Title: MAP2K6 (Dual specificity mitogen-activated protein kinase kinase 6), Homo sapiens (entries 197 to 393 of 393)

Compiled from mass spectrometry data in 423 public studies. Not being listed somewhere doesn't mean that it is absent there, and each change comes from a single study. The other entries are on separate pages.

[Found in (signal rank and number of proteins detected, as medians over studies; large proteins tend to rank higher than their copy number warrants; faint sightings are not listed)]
  breast — rank 3800 of 7300 (1 study)
  iPSC-derived retinal pigment epithelium — rank 3900 of 7600 (1 study)
  Huh7 cells — rank 4000 of 7900 (6 studies, 2600 to 6500)
  liver endothelial cells — rank 4100 of 8400 (1 study)
  entorhinal cortex — rank 3100 of 4800 (1 study)
  pancreatic islets — rank 3100 of 4700 (1 study)
  microglia — rank 3900 of 7200 (1 study)
  SK-MEL-2 cells — rank 3700 of 6600 (1 study)
  iPSC-derived myoblasts — rank 3500 of 5700 (1 study)
  pancreas — rank 3700 of 6300 (2 studies, 3000 to 4400)
  tonsil — rank 3300 of 5000 (1 study)
  Huh7 cells (Homo sapiens with Severe acute respiratory syndrome coronavirus 2) — rank 4100 of 7600 (1 study)
  MV4-11 cells — rank 4300 of 8400 (2 studies, 3500 to 5100)
  cardiac organoids — rank 3400 of 5100 (2 studies, 2400 to 4300)
  Ewing sarcoma cells — rank 4000 of 7300 (1 study)
  perirhinal cortex — rank 3300 of 4900 (1 study)
  CD4+CCR6+ T cells — rank 3400 of 5000 (1 study)
  liver — rank 3700 of 6100 (5 studies, 3100 to 4500)
  aortic endothelial cells — rank 4500 of 8600 (1 study)
  Flp-In 293 cells — rank 4300 of 7700 (1 study)
  KURAMOCHI cells — rank 3500 of 5100 (1 study)
  HCCLM3 cells — rank 3800 of 5800 (1 study)
  HAP1 cells — rank 4200 of 7200 (8 studies, middle half 3700 to 4600)
  HUVEC — rank 4300 of 7500 (4 studies, 3700 to 4600)
  mesangial cells — rank 4100 of 6800 (1 study)
  choroid plexus organoids — rank 4000 of 6300 (1 study)
  SK-MEL-28 cells — rank 5200 of 11000 (1 study)
  MCF-7 cells — rank 4500 of 8000 (3 studies, 2700 to 5500)
  T-REx-293 cells — rank 4800 of 8900 (1 study)
  BT-474 cells — rank 4500 of 7700 (2 studies, 3200 to 5700)
  hippocampal graft (Homo sapiens with Mus musculus) — rank 4500 of 7600 (1 study)
  midbrain organoids — rank 4100 of 6300 (1 study)
  lung tumor — rank 4200 of 6800 (2 studies, 3800 to 4700)
  iPSC-derived endothelial cells — rank 4200 of 6700 (1 study)
  glioblastoma — rank 4700 of 8300 (2 studies, 3900 to 5500)
  MDA-MB-231-LM2 cells — rank 3900 of 5600 (1 study)
  OV81.2 cells — rank 4400 of 7200 (1 study)
  U2OS cells — rank 5100 of 9300 (2 studies, 4500 to 5700)
  D283 Med cells — rank 5200 of 9600 (1 study)
  NCI-H2030 cells — rank 4200 of 6200 (1 study)
  NCI-H292 cells — rank 4100 of 6000 (1 study)
  A549-hACE2 cells (Homo sapiens with Severe acute respiratory syndrome coronavirus 2) — rank 4400 of 6700 (1 study)
  A549-hACE2 cells — rank 4400 of 6700 (1 study)
  VL-17A cells — rank 4200 of 6100 (1 study)
  Ramos cells — rank 4400 of 6600 (3 studies, 2100 to 4500)
  HEK293 Flp-In cells — rank 5000 of 8400 (1 study)
  WM239A cells — rank 4600 of 7200 (1 study)
  liver metastasis — rank 4600 of 7000 (1 study)
  BT-549 cells — rank 4800 of 7500 (1 study)
  MFM223 and MDA-MB-231 cells — rank 4600 of 6900 (1 study)
  patient-derived tumoroids — rank 4600 of 6600 (1 study)
  dermal fibroblasts — rank 4900 of 7500 (2 studies, 4000 to 5800)
  BE(2)-C cells — rank 4900 of 7400 (1 study)
  OCI-Ly1 cells — rank 5100 of 7900 (1 study)
  MDA-MB-231 cells — rank 5100 of 7400 (2 studies, 3600 to 6500)
  HT-1080 cells — rank 5400 of 8200 (1 study)
  OPM-2 cells — rank 5400 of 8100 (1 study)
  1321N1 cells — rank 6400 of 11000 (1 study)
  HCT116 cells — rank 5900 of 9000 (1 study)
  SW1463 cells — rank 5800 of 8600 (1 study)
  head and neck squamous cell carcinoma tumor — rank 6000 of 9200 (1 study)
  iPSC-derived macrophages — rank 6100 of 9100 (1 study)

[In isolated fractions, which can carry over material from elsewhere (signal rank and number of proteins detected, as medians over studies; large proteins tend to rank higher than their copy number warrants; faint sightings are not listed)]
  neuroblastoma xenograft, plasma membrane — rank 1200 of 4200 (1 study)

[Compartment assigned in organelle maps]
  cytosol — NCI-H727 cells, HEK293 cells, iNeurons, A549 cells

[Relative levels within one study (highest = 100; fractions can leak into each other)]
  autonomic ganglia cancer cell lines 100, bone cancer cell lines 59, skin cancer cell lines 46, endometrium cancer cell lines 36, down to pleura cancer cell lines 7
  HCC1187 cells 100, LCC2 cells 31, HCC1569 cells 20, SK-BR-3 cells 18, down to HCC70 cells 13
  MDA-MB-157 cells 100, T47D cells 65, SUM149PT cells 41, MCF7 cells 31, down to HCC1419 cells 19
  HCC2157 cells 100, HCC1599 cells 29, SUM185PE cells 28, HCC1937 cells 20, down to MDA-MB-468 cells 14
  embryoid bodies 100, induced pluripotent stem cells 78, foreskin fibroblasts 13
  embryoid bodies 100, embryonic stem cells 66, foreskin fibroblasts 32
  embryonic stem cells 100, embryoid bodies 82, foreskin fibroblasts 32
  A375 cells 100, SH-4 cells 84, SK-MEL-1 cells 77, SK-MEL-3 cells 70, down to RPMI-7951 cells 33
  COG-LL-402h cells 100, MOLT-14 cells 90, MOLT-17 cells 85, MOLT-3 cells 71, down to TMD5 cells 15
  COR-L24 cells 100, KYSE-270 cells 1
  induced pluripotent stem cells 100, iPSC-derived endothelial cells 29, HUVEC 28
  HEK293T cells 100, U2OS cells 12, HCT116 cells 4, RPE1 cells 2
  HLF cells 100, HuH-1 cells 80, HepG2 cells 78, PLC/PRF/5 cells 71, down to SNU-387 cells 17
  HLF cells 100, HuH-1 cells 81, HepG2 cells 78, PLC/PRF/5 cells 71, down to SNU-387 cells 17
  fractions of neural stem cells: cytosol 100, whole 87, nucleus 29

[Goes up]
  22Rv1 prostate cancer cells vs benign RWPE-1 cells, both in MEM, in human 22Rv1 prostate cancer cells vs human RWPE-1 benign prostate epithelial cells: 3.3-fold (n=3)
  day 70 vs day 0 of differentiation, in human cerebral organoids derived from stem cells: 1.4-fold (n=4)
  cortical organoids (IDMA medium) vs undifferentiated iPSCs, in 10-week cortical organoids differentiated from human induced pluripotent stem cells vs human induced pluripotent stem cells (UCLiOO017-A-1 line): 1.9-fold (n=3)
  cortical organoids (BrainPhys medium) vs undifferentiated iPSCs, in 10-week cortical organoids differentiated from human induced pluripotent stem cells vs human induced pluripotent stem cells (UCLiOO017-A-1 line): 2.7-fold (n=3)
  14 days of differentiation (PBS) vs undifferentiated, in human neural stem cells differentiated in culture for 14 days vs human neural stem cells in culture: 1.7-fold (n=3)
  30 days of differentiation vs undifferentiated stem cells, in human neocortex-derived neuroepithelial stem cell cultures: 3.3-fold (n=3)
  60 days of differentiation vs undifferentiated stem cells, in human neocortex-derived neuroepithelial stem cell cultures: 3.8-fold (n=3)
  90 days of differentiation vs undifferentiated stem cells, in human neocortex-derived neuroepithelial stem cell cultures: 4.5-fold (n=3)
  120 days of differentiation vs undifferentiated stem cells, in human neocortex-derived neuroepithelial stem cell cultures: 2.6-fold (n=2)
  embryoid body differentiation vs undifferentiated stem cells, in embryoid bodies differentiated from human H9 embryonic stem cells vs human H9 embryonic stem cells: 1.5-fold (n=3)
  5 µM FRB44 vs untreated, in patient-derived GNS166 glioma stem cells cultured as adherent neural stem cell cultures: 3.1-fold (n=4)
  5 µM FRB56 vs untreated, in patient-derived GNS166 glioma stem cells cultured as adherent neural stem cell cultures: 4.1-fold (n=4)
  gefitinib-resistant HCC827/GR vs parental HCC827, in human HCC827 lung adenocarcinoma cells: quantified only in GR resistant (n=3)
  HNF4A DNA-binding domain deletion vs wild type, at day 9, in hepatic progenitor cells (day 9 of differentiation) derived from human embryonic stem cells: 1.8-fold (n=4)
  day 14 of neuronal induction vs undifferentiated iPSCs, in human iPSC-derived cells carrying doxycycline-inducible NGN2, cultured feeder-free: 1.6-fold (n=3)
  iPSC 201B7 vs parental dermal fibroblasts, in human induced pluripotent stem cells 201B7 vs human dermal fibroblasts HDF1388 in culture: 3.4-fold (n=3)
  day 7 of neuronal differentiation vs undifferentiated iPSCs, in human KOLF2.1J iPSCs differentiated into neurons in culture: 1.5-fold (n=5)
  day 10 of neuronal differentiation vs undifferentiated iPSCs, in human KOLF2.1J iPSCs differentiated into neurons in culture: 1.9-fold (n=5)
  day 14 of neuronal differentiation vs undifferentiated iPSCs, in human KOLF2.1J iPSCs differentiated into neurons in culture: 1.7-fold (n=5)
  day 34 vs day 22 of differentiation, in kidney organoids differentiated from human induced pluripotent stem cells: 2.2-fold (n=3)
  LNCaP prostate cancer cells vs benign RWPE-1 cells, both in MEM, in human LNCaP prostate cancer cells vs human RWPE-1 benign prostate epithelial cells: 5.4-fold (n=3)
  day 15 of differentiation vs day 0, wild type, in human LUHMES cells differentiated towards neurons in culture: 2.7-fold (n=3)
  squamous cell carcinoma vs adenocarcinoma, in early-stage non-small cell lung cancer tumours: 1.4-fold (n=32)
  A-83-01 vs no inhibitor, both with TGFb, in human LX2 hepatic stellate cells: 3.2-fold (n=3)
  ALKAL2 with lorlatinib vs ALKAL2 alone, 24 h, in human NB1 neuroblastoma cells: 1.4-fold (n=2)
  ONECUT2 induction with doxycycline vs uninduced, in human NCI-H510 small cell lung cancer cells with doxycycline-inducible ONECUT2: 1.9-fold (n=4)
  day 21 neural stem cells vs day 0 iPSCs, in 3D neural stem cell spheroids derived from human SBAD2 iPSCs by neural induction vs human SBAD2 induced pluripotent stem cells: 2-fold (n=5)
  DOT1L inhibitor plus EZH2 inhibitor vs DMSO, in human OCI-Ly8 diffuse large B cell lymphoma cells: 2.1-fold (n=4)
  PC3 prostate cancer cells vs benign RWPE-1 cells, both in MEM, in human PC3 prostate cancer cells vs human RWPE-1 benign prostate epithelial cells: 11-fold (n=3)
  signet ring carcinoma cells vs non-cancerous epithelial cells, in laser-microdissected cells from formalin-fixed prostate tissue of a patient with signet ring cell carcinoma: 1.8-fold (n=3)
  day 3 vs day 0 of neuronal induction, 2D culture, in human ReNcell neural stem cells differentiated into neurons: 1.8-fold (n=2)
  day 8 vs day 0 of neuronal induction, 2D culture, in human ReNcell neural stem cells differentiated into neurons: 2-fold (n=2)
  day 18 vs day 0 of neuronal induction, 2D culture, in human ReNcell neural stem cells differentiated into neurons: 1.8-fold (n=2)
  day 3 vs day 0 of neuronal induction, 3D culture, in human ReNcell neural stem cells differentiated into neurons: 1.4-fold (n=2); this study has 2 more such comparisons
  4 days vs 0 min of differentiation, in human pluripotent stem cells differentiating into cerebral organoids: 1.8-fold (n=4)
  8 days vs 0 min of differentiation, in human pluripotent stem cells differentiating into cerebral organoids: 1.8-fold (n=4)
  Pladienolide B (1.5 nM, 48 h) vs untreated, in human SW620 colorectal adenocarcinoma cells: 1.4-fold (n=3)
  Semliki Forest virus infection vs mock, in human THP-1 cells: 1.7-fold (n=4)
  2% DMSO vs N2B27 medium without DMSO, in human naive pluripotent stem cells differentiated in 2D culture toward trophectoderm: 1.8-fold
  prostratin vs untreated, in human U937 promonocytic cells: 1.4-fold (n=3)

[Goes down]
  riboflavin-deficient vs 1 µM riboflavin medium, 144 h, in human A375 melanoma cells: 1.7-fold (n=5)
  CR-1-31-B (10 nM, 36 h) vs DMSO, in human A375 melanoma cells: 1.7-fold (n=4)
  3D culture vs 2D adherent culture, control shGFP cells, in human A673 Ewing sarcoma cells: 1.4-fold (n=3)
  doxycycline-induced EWSR1-FLI1 knockdown vs untreated, in human A673 Ewing sarcoma cells with doxycycline-inducible EWSR1-FLI1 shRNA: 1.9-fold (n=3)
  adrenocortical tumour vs normal adrenal tissue, in adrenal gland tissue from children: 1.5-fold (n=32)
  EBV infection (2 days) vs uninfected, in primary B cells isolated from human peripheral blood and cultured: 1.7-fold (n=3)
  EBV infection (4 days) vs uninfected, in primary B cells isolated from human peripheral blood and cultured: 3.2-fold (n=3)
  EBV infection (7 days) vs uninfected, in primary B cells isolated from human peripheral blood and cultured: 1.3-fold (n=3)
  c9+FTLD-TDP vs healthy control, in brain tissue from human donors: 3-fold (n=10)
  alpha variant SARS-CoV-2 (3 days) vs not infected, in human Calu-3 lung adenocarcinoma cells: 1.3-fold (n=3)
  ancestral SARS-CoV-2 (7 days) vs UV-inactivated ancestral virus, in human Calu-3 lung adenocarcinoma cells: 1.3-fold (n=3)
  ancestral SARS-CoV-2 (7 days) vs not infected, in human Calu-3 lung adenocarcinoma cells: 1.4-fold (n=3)
  alpha variant SARS-CoV-2 (7 days) vs not infected, in human Calu-3 lung adenocarcinoma cells: 1.5-fold (n=3)
  colorectal cancer tumor vs adjacent normal tissue, in colon tissue from colorectal cancer patients: 1.7-fold (n=45)
  YRDC knockdown vs control knockdown, both in high threonine medium, in human GSC456 glioblastoma stem cells: 1.9-fold (n=4)
  non-peripartum cardiomyopathy vs healthy donors, in left ventricular myocardium of adult women: 1.4-fold (n=4)
  KRAS G12D vs wild-type KRAS expression, in human HEK293 Flp-In T-REx cells with tetracycline-induced KRAS-APEX2 fusion: 1.6-fold (n=3)
  KRAS G13D vs wild-type KRAS expression, in human HEK293 Flp-In T-REx cells with tetracycline-induced KRAS-APEX2 fusion: 1.9-fold (n=3)
  hypoxia (1% O2, 1 week) vs normoxia (21% O2), in human HEK293 wild-type cells: 1.8-fold (n=3)
  cPDS vs untreated, in human HEK293T cells: 1.9-fold (n=5)
  NCGC-6782 (1 µM, 24 h) vs DMSO, in human HT-1080 cells: 6-fold (n=4)
  Inflachromene (5 days) vs untreated, in proliferative early-passage human IMR90 lung fibroblasts: 2.7-fold (n=3)
  day 1 vs day 0 of neuronal differentiation, in H9 human embryonic stem cells differentiating into induced neurons by NGN2 induction: 1.5-fold (n=2)
  day 2 vs day 0 of neuronal differentiation, in H9 human embryonic stem cells differentiating into induced neurons by NGN2 induction: 1.4-fold (n=2)
  day 4 vs day 0 of neuronal differentiation, in H9 human embryonic stem cells differentiating into induced neurons by NGN2 induction: 1.3-fold (n=2)
  lesional vs non-lesional skin of psoriasis patients, in laser-microdissected inner epidermis (excluding stratum corneum) of human skin biopsies: 1.5-fold (n=8)
  day 60 vs day 5 of maturation, cTnC D65A mutant, in human iPSC-derived cardiomyocytes: 2.2-fold (n=3)
  iPSC-derived endothelial cells (day 21) vs undifferentiated iPSCs, in human iPSC-derived endothelial cells vs human induced pluripotent stem cells: 3.3-fold (n=3)
  day 17 of differentiation vs day 0, in human induced pluripotent stem cells differentiated into keratinocytes in culture: 2.2-fold (n=5)
  day 1 vs day 0 of doxycycline-induced NGN3 differentiation, in human NGN3-inducible iPSC-derived neurons (NGN3m line) differentiated in culture: 1.8-fold (n=3)
  day 3 vs day 0 of doxycycline-induced NGN3 differentiation, in human NGN3-inducible iPSC-derived neurons (NGN3m line) differentiated in culture: 2.3-fold (n=3)
  day 5 vs day 0 of doxycycline-induced NGN3 differentiation, in human NGN3-inducible iPSC-derived neurons (NGN3m line) differentiated in culture: 2-fold (n=3)
  day 4 of differentiation vs day 0 iPSCs, in human Ff-I01 iPSCs differentiated into hepatocyte-like cells in 2D culture: 1.8-fold (n=2)
  day 7 of differentiation vs day 0 iPSCs, in human Ff-I01 iPSCs differentiated into hepatocyte-like cells in 2D culture: 3.6-fold (n=3)
  day 9 of differentiation vs day 0 iPSCs, in human Ff-I01 iPSCs differentiated into hepatocyte-like cells in 2D culture: 2.6-fold (n=3)
  day 11 of differentiation vs day 0 iPSCs, in human Ff-I01 iPSCs differentiated into hepatocyte-like cells in 2D culture: 1.9-fold (n=3); this study has 3 more such comparisons
  apical-out suspension culture vs Matrigel culture, both in differentiation medium for 6 days, in human jejunal enteroids derived from adult stem cells: 3.5-fold (n=4)
  chronic BRAF-inhibitor resistant vs parental, both DMSO-treated, in human K029A melanoma cells: 2.2-fold (n=3)
  10 nM R1881 vs ethanol vehicle, in human LNCaP cells grown in charcoal-stripped serum medium: 1.9-fold (n=3)
  long-term estrogen-deprived (LTED) vs parental, both serum-starved and unstimulated, in human MCF7 breast cancer cells: 2.4-fold (n=3)
  tamoxifen-resistant (TAMR) vs parental, both serum-starved and unstimulated, in human MCF7 breast cancer cells: 1.9-fold (n=3)
  CASP3 shRNA vs scrambled shRNA, 3 days after transduction, in human MDA-MB-231 breast cancer cells: 1.3-fold (n=2)
  WEHI-092 (10 µM, 24 h) vs DMSO, in human MDA-MB-231 breast cancer cells: 12-fold (n=5)
  WEHI-092 (10 µM, 24 h) vs DMSO, in human MDA-MB-231 breast cancer cells: 1.7-fold (n=4)
  WEHI-092 (24 h) vs DMSO, in human MDA-MB-231 breast cancer cells: 12-fold (n=5)
  CDS2 knockout vs control sgRNA, in human NCI-H2030 lung cancer cells: quantified only in H2030 control (n=4)
  doxycycline-induced CDS2 knockout vs DMSO vehicle, in human OMM2.5 uveal melanoma cells expressing Cas9 with a doxycycline-inducible CDS2 sgRNA: 1.6-fold (n=3)
  day 59 duct-like organoids vs day 13 pancreatic progenitors, in pancreatic cells differentiated in vitro from human embryonic stem cell line HUES8: 1.7-fold (n=3)
  β-boswellic acid (50 µM, 48 h) vs untreated, in human PC-3 prostate cancer cells: 2.8-fold (n=3)
  48 h after enzymatic dissociation vs undissociated monolayer, in human induced pluripotent stem cell-derived retinal pigment epithelium monolayers: 1.7-fold (n=3)
  rosiglitazone vs DMSO (4 days), in in vitro differentiated human SGBS adipocytes: 1.5-fold (n=4)
  10 µM TBBPA vs DMSO (4 days), in in vitro differentiated human SGBS adipocytes: 2.1-fold (n=4)
  10 µM TBBPS vs DMSO (4 days), in in vitro differentiated human SGBS adipocytes: 1.5-fold (n=4)
  10 µM TCBPA vs DMSO (4 days), in in vitro differentiated human SGBS adipocytes: 2.1-fold (n=4); this study has 5 more such comparisons
  FT671 vs DMSO, undifferentiated, in human SH-SY5Y neuroblastoma cells: 2.2-fold (n=3)
  retinoic acid in 10% FBS for 6 days vs undifferentiated, in human SH-SY5Y neuroblastoma cells: 1.6-fold (n=3)
  retinoic acid then retinoic acid plus TPA in 10% FBS for 6 days vs undifferentiated, in human SH-SY5Y neuroblastoma cells: 1.8-fold (n=3)
  SW620 vs SW480 cells, in human SW620 colorectal adenocarcinoma cells vs human SW480 colorectal adenocarcinoma cells: 1.4-fold (n=3)
  temozolomide for 6 days vs untreated, in human U251 glioblastoma cells under continuous temozolomide treatment: 2.6-fold (n=5)
  temozolomide for 21 days vs untreated, in human U251 glioblastoma cells under continuous temozolomide treatment: 2.8-fold (n=5)
  Bardoxolone vs DMSO, in human U2OS cells: 2.3-fold (n=4)
  100 mM ethanol for 48 h vs untreated, in human VL-17A cells (HepG2 derivative overexpressing alcohol dehydrogenase and CYP2E1): 1.5-fold (n=5)

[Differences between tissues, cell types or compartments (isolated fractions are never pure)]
  nucleus vs cytosol, resting cells, in Homo sapiens CD4+ T cells: 6.5-fold lower (n=3)
  membrane/organelle fraction vs cytosol, resting cells, in Homo sapiens CD4+ T cells: 4.2-fold lower (n=3)
  isolated cerebral vessels vs bulk cortical tissue, in cortical brain tissue of healthy adult humans: 5.1-fold lower (n=4)
  fibroblasts vs iPSCs, in Homo sapiens: 5.7-fold lower (n=3)
  foreskin fibroblasts vs H9 embryonic stem cells, in Homo sapiens: 2-fold lower (n=3)
  foreskin fibroblasts vs HS980 embryonic stem cells, in Homo sapiens: 3.2-fold lower (n=3)
  immortalized HCMEC/D3 cells vs primary HBMVEC, in Homo sapiens: 8.6-fold lower (n=3)
  HepG2 cells vs PH5CH hepatocytes, in Homo sapiens: 1.9-fold higher (n=3)
  HUVECs vs iPSCs, in Homo sapiens: 3.7-fold lower (n=3)
  hiPS cells vs HEK293 cells, both carrying inducible KRAB-dCas9, in Homo sapiens: 6.7-fold higher (n=3)
  neurites vs somata, wild-type ZNF804A, in Homo sapiens iPSC-derived cortical neurons: 1.8-fold higher (n=5)
  nucleus vs whole cell input, in human neural stem cells: 2.3-fold lower (n=4)
  nucleus vs cytosol, in human neural stem cells: 3-fold lower (n=4)

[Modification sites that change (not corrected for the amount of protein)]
  S207 phosphorylation (P52564): DYRK1A(WT)-SFB overexpression vs parental, in human RPE-1 retinal pigment epithelial cells: 1.3-fold lower (n=4)
  T28 phosphorylation (P52564): 4 days vs 0 min of differentiation, in human pluripotent stem cells differentiating into cerebral organoids: 1.9-fold higher (n=4)
  T28 phosphorylation (P52564): 8 days vs 0 min of differentiation, in human pluripotent stem cells differentiating into cerebral organoids: 1.8-fold higher (n=4)